BT_3550 (Putative long-chain-fatty-acid--CoA ligase) in Bacteroides thetaiotaomicron [Q8A1V8]

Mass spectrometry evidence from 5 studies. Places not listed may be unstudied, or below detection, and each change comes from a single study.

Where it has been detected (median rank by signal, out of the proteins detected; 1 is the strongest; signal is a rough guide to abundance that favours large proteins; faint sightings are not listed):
- cultured cells (Bacteroides thetaiotaomicron with Agathobacter rectalis) — #740 of 2000 (1 study)
- cultured cells — #830 of 1900 (4 studies, 660 to 860)

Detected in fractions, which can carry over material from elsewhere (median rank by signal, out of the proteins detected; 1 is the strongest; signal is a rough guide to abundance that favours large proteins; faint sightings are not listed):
- cultured cells, membranes — #780 of 3200 (1 study)

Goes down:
- rokA (glucokinase) deletion vs wild type — whole cells of Bacteroides thetaiotaomicron VPI-5482 — 1.5-fold (n=5)